# Drosophila melanogaster Dmel\CG9663, GH24286p

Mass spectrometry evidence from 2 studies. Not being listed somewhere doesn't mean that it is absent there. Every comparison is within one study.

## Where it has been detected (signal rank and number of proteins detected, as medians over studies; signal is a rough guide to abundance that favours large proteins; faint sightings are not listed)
- larva  no. 1700 of 5000 (1 study)
- prepupa  no. 3100 of 6900 (1 study)

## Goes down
- P. entomophila infection (16 h) vs uninfected — dissected guts of adult male Drosophila melanogaster — 1.6× (n=5)
- P. entomophila infection (16 h) vs uninfected — dissected guts of adult female Drosophila melanogaster — 2.1× (n=5)